**Mus musculus Gm11127, MHC classIb T15 [A7VMS2]**

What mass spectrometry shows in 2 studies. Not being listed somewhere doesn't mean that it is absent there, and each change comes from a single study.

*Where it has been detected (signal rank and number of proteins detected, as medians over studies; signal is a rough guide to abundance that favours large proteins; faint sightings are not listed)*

- intestine: rank 3600 of 8000 (1 study)

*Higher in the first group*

- TLR9 ligand added vs none, in wild-type B cells stimulated with anti-IgM and anti-CD40, in splenic CD23+ B cells from mice, purified and stimulated in vitro: 1.5-fold (n=4)
- TLR9 ligand added vs none, in Rock1 knockout B cells stimulated with anti-IgM and anti-CD40, in splenic CD23+ B cells from mice, purified and stimulated in vitro: 1.5-fold (n=4)